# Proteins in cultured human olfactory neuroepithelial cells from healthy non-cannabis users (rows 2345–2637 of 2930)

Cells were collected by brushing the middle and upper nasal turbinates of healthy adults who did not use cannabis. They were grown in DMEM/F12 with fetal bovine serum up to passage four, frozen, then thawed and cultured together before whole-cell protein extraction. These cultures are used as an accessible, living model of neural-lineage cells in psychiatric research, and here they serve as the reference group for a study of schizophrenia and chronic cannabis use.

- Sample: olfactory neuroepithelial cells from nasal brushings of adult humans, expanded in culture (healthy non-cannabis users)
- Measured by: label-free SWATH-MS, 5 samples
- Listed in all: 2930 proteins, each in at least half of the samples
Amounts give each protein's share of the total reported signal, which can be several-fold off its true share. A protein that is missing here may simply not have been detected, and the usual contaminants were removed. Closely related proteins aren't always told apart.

Gene,Accession,Protein name,Abundance (ppm)
AIMP2,Q13155,Aminoacyl tRNA synthase complex-interacting multifunctional protein 2,40
NOP10,Q9NPE3,H/ACA ribonucleoprotein complex subunit 3,40
MCCC1,Q96RQ3,"Methylcrotonoyl-CoA carboxylase subunit alpha, mitochondrial",40
THOC2,Q8NI27,THO complex subunit 2,40
VTI1B,Q9UEU0,Vesicle transport through interaction with t-SNAREs homolog 1B,40
RAB35,Q15286,Ras-related protein Rab-35,40
CSTF3,Q12996,Cleavage stimulation factor subunit 3,40
URB1,O60287,Nucleolar pre-ribosomal-associated protein 1,40
SLC6A6,A0A087WY96,Transporter,40
AKT1,P31749,RAC-alpha serine/threonine-protein kinase,40
WNT5A,P41221,Protein Wnt-5a,40
TGOLN2,O43493,Trans-Golgi network integral membrane protein 2,40
NDUFA7,O95182,NADH dehydrogenase [ubiquinone] 1 alpha subcomplex subunit 7,40
PPM1A,P35813,Protein phosphatase 1A,40
NOL6,Q9H6R4,Nucleolar protein 6,40
DPP9,Q86TI2,Dipeptidyl peptidase 9,39
EXOSC2,Q13868,Exosome complex component RRP4,39
SGTB,Q96EQ0,Small glutamine-rich tetratricopeptide repeat-containing protein beta,39
MAN2B2,Q9Y2E5,Epididymis-specific alpha-mannosidase,39
RBBP6,Q7Z6E9,E3 ubiquitin-protein ligase RBBP6,39
WDR12,Q9GZL7,Ribosome biogenesis protein WDR12,39
SLC25A12,O75746,"Electrogenic aspartate/glutamate antiporter SLC25A12, mitochondrial",39
STX5,Q13190,Syntaxin-5,39
MRPL17,Q9NRX2,Large ribosomal subunit protein bL17m,39
IFIT5,Q13325,Interferon-induced protein with tetratricopeptide repeats 5,39
PPP1R2,P41236,Protein phosphatase inhibitor 2,39
SLC33A1,O00400,Acetyl-coenzyme A transporter 1,39
MRPS2,Q9Y399,Small ribosomal subunit protein uS2m,39
MAP2K1,Q02750,Dual specificity mitogen-activated protein kinase kinase 1,38
DEGS1,O15121,Sphingolipid delta(4)-desaturase DES1,38
DDX3Y,O15523,ATP-dependent RNA helicase DDX3Y,38
PRNP,A2A2V1,Major prion protein,38
HSPA13,P48723,Heat shock 70 kDa protein 13,38
PIP4P1,Q86T03,"Type 1 phosphatidylinositol 4,5-bisphosphate 4-phosphatase",38
IWS1,Q96ST2,Protein IWS1 homolog,38
RAVER1,E9PAU2,Ribonucleoprotein PTB-binding 1,38
PRRC2A,P48634,Protein PRRC2A,38
SETD7,Q8WTS6,Histone-lysine N-methyltransferase SETD7,38
NTMT1,Q9BV86,N-terminal Xaa-Pro-Lys N-methyltransferase 1,38
ATP1B1,P05026,Sodium/potassium-transporting ATPase subunit beta-1,38
BCAT2,O15382,"Branched-chain-amino-acid aminotransferase, mitochondrial",38
BIN1,O00499,Myc box-dependent-interacting protein 1,38
QSOX2,Q6ZRP7,Sulfhydryl oxidase 2,38
ATAD1,Q8NBU5,Outer mitochondrial transmembrane helix translocase,38
NRM,Q8IXM6,Nurim,38
MRPL41,Q8IXM3,Large ribosomal subunit protein mL41,38
CMAS,Q8NFW8,N-acylneuraminate cytidylyltransferase,38
PPP1R9B,Q96SB3,Neurabin-2,37
FAM114A2,Q9NRY5,Protein FAM114A2,37
MRPL39,Q9NYK5,Large ribosomal subunit protein mL39,37
SLC39A7,Q92504,Zinc transporter SLC39A7,37
DDX54,Q8TDD1,ATP-dependent RNA helicase DDX54,37
NEDD4,P46934,E3 ubiquitin-protein ligase NEDD4,37
GLT8D2,Q9H1C3,Glycosyltransferase 8 domain-containing protein 2,37
MLF2,Q15773,Myeloid leukemia factor 2,37
POLR1B,Q9H9Y6,DNA-directed RNA polymerase I subunit RPA2,37
MSMO1,Q15800,Methylsterol monooxygenase 1,37
SEPTIN8,A6NMH6,Septin-8,37
FAM98B,Q52LJ0,Protein FAM98B,37
RBM34,P42696,RNA-binding protein 34,37
RDH10,Q8IZV5,Retinol dehydrogenase 10,37
EEF1E1,O43324,Eukaryotic translation elongation factor 1 epsilon-1,37
CDH6,P55285,Cadherin-6,37
DCXR,Q7Z4W1,L-xylulose reductase,37
BABAM2,Q9NXR7,BRISC and BRCA1-A complex member 2,37
PSMG2,Q969U7,Proteasome assembly chaperone 2,37
VPS16,Q9H269,Vacuolar protein sorting-associated protein 16 homolog,37
GPKOW,Q92917,G-patch domain and KOW motifs-containing protein,37
VPS18,Q9P253,Vacuolar protein sorting-associated protein 18 homolog,36
EXOSC10,Q01780,Exosome complex component 10,36
ENDOD1,O94919,Endonuclease domain-containing 1 protein,36
CASP7,P55210,Caspase-7,36
BID,P55957,BH3-interacting domain death agonist,36
METAP1,P53582,Methionine aminopeptidase 1,36
EHBP1,Q8NDI1,EH domain-binding protein 1,36
ZFPL1,O95159,Zinc finger protein-like 1,36
GALK1,P51570,Galactokinase,36
TRNT1,Q96Q11,"CCA tRNA nucleotidyltransferase 1, mitochondrial",36
GSK3B,P49841,Glycogen synthase kinase-3 beta,36
NHP2,Q9NX24,H/ACA ribonucleoprotein complex subunit 2,36
MACROD1,Q9BQ69,ADP-ribose glycohydrolase MACROD1,36
CHST14,Q8NCH0,Carbohydrate sulfotransferase 14,35
PXK,W5RWE6,PX domain-containing protein kinase-like protein,35
UBFD1,H3BRL3,Ubiquitin domain-containing protein UBFD1,35
CDC42BPB,Q9Y5S2,Serine/threonine-protein kinase MRCK beta,35
APIP,Q96GX9,Methylthioribulose-1-phosphate dehydratase,35
VKORC1L1,Q8N0U8,Vitamin K epoxide reductase complex subunit 1-like protein 1,35
TMED5,Q9Y3A6,Transmembrane emp24 domain-containing protein 5,35
NAE1,Q13564,NEDD8-activating enzyme E1 regulatory subunit,35
ICMT,O60725,Protein-S-isoprenylcysteine O-methyltransferase,35
CNRIP1,Q96F85,CB1 cannabinoid receptor-interacting protein 1,35
DNMBP,Q6XZF7,Dynamin-binding protein,35
CIP2A,A0A087X211,Protein CIP2A,35
SH3GLB2,B7ZC38,Endophilin-B2,35
FHIP2A,Q5W0V3,FHF complex subunit HOOK interacting protein 2A,35
HMBS,F5H345,Porphobilinogen deaminase,35
CLASP1,Q7Z460,CLIP-associating protein 1,35
CLPX,O76031,"ATP-dependent clpX-like chaperone, mitochondrial",35
GLT8D1,Q68CQ7,Glycosyltransferase 8 domain-containing protein 1,35
POLR2B,C9J2Y9,DNA-directed RNA polymerase subunit beta,35
MRPS28,Q9Y2Q9,Small ribosomal subunit protein bS1m,34
HTRA2,O43464,"Serine protease HTRA2, mitochondrial",34
FAM20B,O75063,Glycosaminoglycan xylosylkinase,34
TMEM245,Q9H330,Transmembrane protein 245,34
SEL1L,Q9UBV2,Protein sel-1 homolog 1,34
MAP4K5,Q9Y4K4,Mitogen-activated protein kinase kinase kinase kinase 5,34
RP2,O75695,Protein XRP2,34
MRPS18B,Q9Y676,Small ribosomal subunit protein mS40,34
RBM4,Q9BWF3,RNA-binding protein 4,34
ARHGAP4,P98171,Rho GTPase-activating protein 4,34
EIF2D,P41214,Eukaryotic translation initiation factor 2D,34
TNFRSF10B,O14763,Tumor necrosis factor receptor superfamily member 10B,34
COG4,J3KNI1,Conserved oligomeric Golgi complex subunit 4,34
MYO6,A0A0A0MRM8,Unconventional myosin-VI,34
RAPH1,C9K0J5,"Ras association (RalGDS/AF-6) and pleckstrin homology domains 1, isoform CRA_b",34
SRPK1,Q96SB4,SRSF protein kinase 1,33
PRKAB1,Q9Y478,5'-AMP-activated protein kinase subunit beta-1,33
GCSH,P23434,"Glycine cleavage system H protein, mitochondrial",33
SMARCA5,O60264,SWI/SNF-related matrix-associated actin-dependent regulator of chromatin subfamily A member 5,33
ERAP2,Q6P179,Endoplasmic reticulum aminopeptidase 2,33
MRPL45,A0A087X2D5,"39S ribosomal protein L45, mitochondrial",33
CPQ,Q9Y646,Carboxypeptidase Q,33
USP10,Q14694,Ubiquitin carboxyl-terminal hydrolase 10,33
MSI2,B4DHE8,"cDNA FLJ56904, highly similar to RNA-binding protein Musashi homolog 2",33
ABI1,B6VEX4,Abl interactor 1,33
TTC27,Q6P3X3,Tetratricopeptide repeat protein 27,33
LBR,Q14739,Delta(14)-sterol reductase LBR,33
ARSB,P15848,Arylsulfatase B,33
COG3,Q96JB2,Conserved oligomeric Golgi complex subunit 3,33
RPF2,Q9H7B2,Ribosome production factor 2 homolog,33
MPG,P29372,DNA-3-methyladenine glycosylase,33
RABEP1,Q15276,Rab GTPase-binding effector protein 1,33
IMP3,Q9NV31,U3 small nucleolar ribonucleoprotein protein IMP3,33
DNAJB4,Q9UDY4,DnaJ homolog subfamily B member 4,33
BMS1,Q14692,Ribosome biogenesis protein BMS1 homolog,33
ACOT8,O14734,Acyl-coenzyme A thioesterase 8,32
ALG11,Q2TAA5,"GDP-Man:Man(3)GlcNAc(2)-PP-Dol alpha-1,2-mannosyltransferase",32
SART1,O43290,U4/U6.U5 tri-snRNP-associated protein 1,32
FBLN1,P23142,Fibulin-1,32
TEAD1,H0YE88,Transcriptional enhancer factor TEF-1,32
MECP2,P51608,Methyl-CpG-binding protein 2,32
PIK3CA,P42336,"Phosphatidylinositol 4,5-bisphosphate 3-kinase catalytic subunit alpha isoform",32
MGST1,P10620,Microsomal glutathione S-transferase 1,32
NUDT2,P50583,Bis(5'-nucleosyl)-tetraphosphatase [asymmetrical],32
MT-ND2,P03891,NADH-ubiquinone oxidoreductase chain 2,32
APLP2,Q06481,Amyloid beta precursor like protein 2,32
ELP1,O95163,Elongator complex protein 1,32
LRRC40,Q9H9A6,Leucine-rich repeat-containing protein 40,32
RAB8B,Q92930,Ras-related protein Rab-8B,32
LYPLA1,O75608,Acyl-protein thioesterase 1,32
DNTTIP2,Q5QJE6,Deoxynucleotidyltransferase terminal-interacting protein 2,32
CERS2,Q96G23,Ceramide synthase 2,32
RBM10,P98175,RNA-binding protein 10,32
DCUN1D1,Q96GG9,DCN1-like protein 1,32
ALDH3A2,P51648,Aldehyde dehydrogenase family 3 member A2,32
MOXD1,Q6UVY6,DBH-like monooxygenase protein 1,31
CD55,H7BY55,Complement decay-accelerating factor,31
TCAF1,Q9Y4C2,TRPM8 channel-associated factor 1,31
POLR2H,C9JLU1,"DNA-directed RNA polymerases I, II, and III subunit RPABC3",31
SLC16A2,P36021,Monocarboxylate transporter 8,31
MRPL16,Q9NX20,Large ribosomal subunit protein uL16m,31
PC,P11498,"Pyruvate carboxylase, mitochondrial",31
CNPY3,Q9BT09,Protein canopy homolog 3,31
TRMT1,Q9NXH9,tRNA (guanine(26)-N(2))-dimethyltransferase,31
DDX20,Q9UHI6,Probable ATP-dependent RNA helicase DDX20,31
SERPINF1,P36955,Pigment epithelium-derived factor,31
CARMIL1,Q5VZK9,F-actin-uncapping protein LRRC16A,31
FN3KRP,Q9HA64,Ketosamine-3-kinase,31
PIGG,Q5H8A4,"GPI ethanolamine phosphate transferase 2, catalytic subunit",31
TBC1D5,Q92609,TBC1 domain family member 5,31
SMC3,Q9UQE7,Structural maintenance of chromosomes protein 3,31
ACADSB,P45954,"Short/branched chain specific acyl-CoA dehydrogenase, mitochondrial",31
LIPA,A0A0A0MT32,Lysosomal acid lipase/cholesteryl ester hydrolase,31
TMX4,Q9H1E5,Thioredoxin-related transmembrane protein 4,31
PPP2R1B,P30154,Serine/threonine-protein phosphatase 2A 65 kDa regulatory subunit A beta isoform,31
CSNK2B,Q5SRQ6,Casein kinase II subunit beta,31
DGKA,P23743,Diacylglycerol kinase alpha,31
UTP20,O75691,Small subunit processome component 20 homolog,31
GATD1,Q8NB37,Glutamine amidotransferase-like class 1 domain-containing protein 1,30
YES1,J3QRU1,Tyrosine-protein kinase,30
CISD1,Q9NZ45,CDGSH iron-sulfur domain-containing protein 1,30
RPS15A,P62244,Small ribosomal subunit protein uS8,30
PUM3,Q15397,Pumilio homolog 3,30
ANO6,Q4KMQ2,Anoctamin-6,30
TIMM50,Q3ZCQ8,Mitochondrial import inner membrane translocase subunit TIM50,30
GSK3A,P49840,Glycogen synthase kinase-3 alpha,30
CSTF1,Q05048,Cleavage stimulation factor subunit 1,30
SLC25A20,O43772,Mitochondrial carnitine/acylcarnitine carrier protein,30
DHX36,Q9H2U1,ATP-dependent DNA/RNA helicase DHX36,30
STEAP4,Q687X5,Metalloreductase STEAP4,30
PPIG,Q13427,Peptidyl-prolyl cis-trans isomerase G,30
SCIN,Q9Y6U3,Scinderin,30
XPO7,E7ESC6,Exportin-7,29
PDCL3,Q9H2J4,Phosducin-like protein 3,29
GPHN,F5H039,Gephyrin,29
RBM39,Q14498,RNA-binding protein 39,29
ENPP1,P22413,Ectonucleotide pyrophosphatase/phosphodiesterase family member 1,29
LDAH,B5MDU6,Lipid droplet-associated hydrolase,29
TBL3,Q12788,Transducin beta-like protein 3,29
AKAP9,Q99996,A-kinase anchor protein 9,29
EPN2,I3L2B2,Epsin-2,29
TBRG4,Q969Z0,FAST kinase domain-containing protein 4,29
METTL1,Q9UBP6,tRNA (guanine-N(7)-)-methyltransferase,29
TOR1B,O14657,Torsin-1B,29
PACSIN3,Q9UKS6,Protein kinase C and casein kinase substrate in neurons protein 3,29
CAB39,Q9Y376,Calcium-binding protein 39,29
LGALS9,O00182,Galectin-9,29
ABRAXAS2,Q15018,BRISC complex subunit Abraxas 2,29
TCEAL3,Q969E4,Transcription elongation factor A protein-like 3,29
GOLGA4,Q13439,Golgin subfamily A member 4,29
TIMP2,P16035,Metalloproteinase inhibitor 2,29
DARS2,Q6PI48,"Aspartate--tRNA ligase, mitochondrial",29
EXOSC5,Q9NQT4,Exosome complex component RRP46,29
OGFR,Q9NZT2,Opioid growth factor receptor,28
HMG20A,Q9NP66,High mobility group protein 20A,28
TRPV2,Q9Y5S1,Transient receptor potential cation channel subfamily V member 2,28
WTAP,Q15007,Pre-mRNA-splicing regulator WTAP,28
POLR2A,P24928,DNA-directed RNA polymerase II subunit RPB1,28
ASMTL,O95671,Probable bifunctional dTTP/UTP pyrophosphatase/methyltransferase protein,28
CARS2,Q9HA77,"Probable cysteine--tRNA ligase, mitochondrial",28
NFS1,Q9Y697,Cysteine desulfurase,28
AK4,P27144,"Adenylate kinase 4, mitochondrial",28
MRPL46,Q9H2W6,Large ribosomal subunit protein mL46,28
IPO11,Q9UI26,Importin-11,28
UBE2O,Q9C0C9,(E3-independent) E2 ubiquitin-conjugating enzyme,28
NUP85,Q9BW27,Nuclear pore complex protein Nup85,28
H0YIV9,H0YIV9,"Glutamyl-tRNA(Gln) amidotransferase subunit C, mitochondrial",28
OSGEP,Q9NPF4,tRNA N6-adenosine threonylcarbamoyltransferase,28
SMPD1,P17405,Sphingomyelin phosphodiesterase,28
ARAP1,Q96P48,"Arf-GAP with Rho-GAP domain, ANK repeat and PH domain-containing protein 1",28
MXRA7,P84157,Matrix-remodeling-associated protein 7,27
SART3,Q15020,"Spliceosome associated factor 3, U4/U6 recycling protein",27
PDCD1LG2,Q9BQ51,Programmed cell death 1 ligand 2,27
SCFD2,Q8WU76,Sec1 family domain-containing protein 2,27
TMEM14C,Q9P0S9,Transmembrane protein 14C,27
SMARCE1,A0A2R8Y855,SWI/SNF-related matrix-associated actin-dependent regulator of chromatin subfamily E member 1,27
PSMD10,O75832,26S proteasome non-ATPase regulatory subunit 10,27
NUP188,Q5SRE5,Nucleoporin NUP188,27
GALE,Q14376,UDP-glucose 4-epimerase,27
ISYNA1,Q9NPH2,Inositol-3-phosphate synthase 1,27
RPRD1B,Q9NQG5,Regulation of nuclear pre-mRNA domain-containing protein 1B,27
NCBP1,Q09161,Nuclear cap-binding protein subunit 1,27
RPS6KA3,P51812,Ribosomal protein S6 kinase alpha-3,27
ELP3,Q9H9T3,Elongator complex protein 3,27
BZW2,E7ETZ4,Basic leucine zipper and W2 domain-containing protein 2,27
TYMS,P04818,Thymidylate synthase,27
TBC1D9B,Q66K14,TBC1 domain family member 9B,27
GLMN,Q92990,Glomulin,27
WDR36,Q8NI36,WD repeat-containing protein 36,27
VAV2,P52735,Guanine nucleotide exchange factor VAV2,26
GID8,Q9NWU2,Glucose-induced degradation protein 8 homolog,26
MAP1S,Q66K74,Microtubule-associated protein 1S,26
NDUFB1,O75438,NADH dehydrogenase [ubiquinone] 1 beta subcomplex subunit 1,26
RNF20,Q5VTR2,E3 ubiquitin-protein ligase BRE1A,26
CPSF3,Q9UKF6,Cleavage and polyadenylation specificity factor subunit 3,26
IL6ST,P40189,Interleukin-6 receptor subunit beta,26
COX20,Q5RI15,"Cytochrome c oxidase assembly protein COX20, mitochondrial",26
POLR1C,O15160,DNA-directed RNA polymerases I and III subunit RPAC1,26
AGPAT1,Q99943,1-acyl-sn-glycerol-3-phosphate acyltransferase alpha,26
STAG1,Q8WVM7,Cohesin subunit SA-1,26
LCMT1,Q9UIC8,Leucine carboxyl methyltransferase 1,26
RAB3GAP1,Q15042,Rab3 GTPase-activating protein catalytic subunit,26
IPO8,O15397,Importin-8,26
NCDN,Q9UBB6,Neurochondrin,26
SAP18,O00422,Histone deacetylase complex subunit SAP18,25
RTF2,A0A0A0MQR2,Replication termination factor 2,25
C16orf58,H3BSM7,RUS1 family protein C16orf58,25
ACAP2,Q15057,"Arf-GAP with coiled-coil, ANK repeat and PH domain-containing protein 2",25
TUBGCP2,Q9BSJ2,Gamma-tubulin complex component 2,25
NUP54,Q7Z3B4,Nucleoporin p54,25
EPS15,P42566,Epidermal growth factor receptor substrate 15,25
EPM2AIP1,Q7L775,EPM2A-interacting protein 1,25
HERC1,Q15751,Probable E3 ubiquitin-protein ligase HERC1,25
SMARCC1,Q92922,SWI/SNF complex subunit SMARCC1,25
SNX27,Q96L92,Sorting nexin-27,25
ABRACL,Q9P1F3,Costars family protein ABRACL,25
HEATR1,Q9H583,HEAT repeat-containing protein 1,25
PIP4K2B,P78356,Phosphatidylinositol 5-phosphate 4-kinase type-2 beta,25
FECH,P22830,"Ferrochelatase, mitochondrial",25
STIM1,G0XQ39,STIM1L,25
RDH14,Q9HBH5,Retinol dehydrogenase 14,25
SPNS1,H3BMF4,Protein spinster homolog 1,25
SYNE1,Q8NF91,Nesprin-1,25
MRPS5,P82675,Small ribosomal subunit protein uS5m,25
SYNC,Q9H7C4,Syncoilin,25
CPSF2,Q9P2I0,Cleavage and polyadenylation specificity factor subunit 2,24
MRPL14,Q6P1L8,Large ribosomal subunit protein uL14m,24
PANX1,Q96RD7,Pannexin-1,24
TMEM237,Q96Q45,Transmembrane protein 237,24
ACYP1,G3V2U7,Acylphosphatase,24
ELAC2,Q9BQ52,Zinc phosphodiesterase ELAC protein 2,24
ZC3H4,Q9UPT8,Zinc finger CCCH domain-containing protein 4,24
SYNM,O15061,Synemin,24